Saccharomyces cerevisiae RPS4B, Small ribosomal subunit protein eS4B [P0CX36]

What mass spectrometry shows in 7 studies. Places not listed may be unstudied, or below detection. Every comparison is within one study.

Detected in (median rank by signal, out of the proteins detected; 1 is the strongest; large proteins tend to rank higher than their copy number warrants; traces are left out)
yeast bread (Triticum aestivum with Saccharomyces cerevisiae)	rank 280 of 1400 (1 study)

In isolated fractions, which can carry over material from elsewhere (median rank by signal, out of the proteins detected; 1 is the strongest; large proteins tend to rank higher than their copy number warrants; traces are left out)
cultured cells, chromatin	rank 46 of 4000 (1 study)
cultured cells, mitochondria	rank 210 of 3300 (2 studies, 180 to 240)

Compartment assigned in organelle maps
ribosome	yeast cells

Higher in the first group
12 °C vs 30 °C, in Saccharomyces cerevisiae bioethanol strain Ethanol Red grown in anaerobic glucose-limited chemostats: 4x (n=3)

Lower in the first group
41°C for 4 h vs 25°C, in wild-type, in Saccharomyces cerevisiae BY4741 cells grown in YPD: 1.5x (n=3)